5564179 Phosphatidylinositol transfer protein N-terminal domain-containing protein, Aedes aegypti

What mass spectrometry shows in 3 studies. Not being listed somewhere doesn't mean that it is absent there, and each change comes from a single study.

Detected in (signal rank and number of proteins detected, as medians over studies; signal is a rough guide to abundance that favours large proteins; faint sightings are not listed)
midgut	no. 450 of 2900 (1 study)
Aag-2 cells (Aedes aegypti with Chikungunya virus)	no. 340 of 1300 (1 study)
testis (Aedes aegypti with Wolbachia pipientis)	no. 480 of 2400 (1 study)
Aag-2 cells	no. 370 of 1400 (1 study)